# XP_005663322.1 – nestin, Sus scrofa

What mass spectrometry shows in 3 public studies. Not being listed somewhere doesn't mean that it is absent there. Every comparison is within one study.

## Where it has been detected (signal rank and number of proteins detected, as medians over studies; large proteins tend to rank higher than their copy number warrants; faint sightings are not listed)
* skeletal muscle | #180 of 1800 (2 studies, 100 to 260)
* skeletal muscle (thigh) | #240 of 1700 (1 study)
* muscle satellite cells | #300 of 2700 (1 study)
* skeletal muscle (upper arm) | #260 of 1600 (1 study)
* heart | #340 of 1700 (1 study)

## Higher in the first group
* DMD exon 52 deletion vs wild type, younger than 1 week — skeletal muscle of domestic pigs — 5.9× (n=4)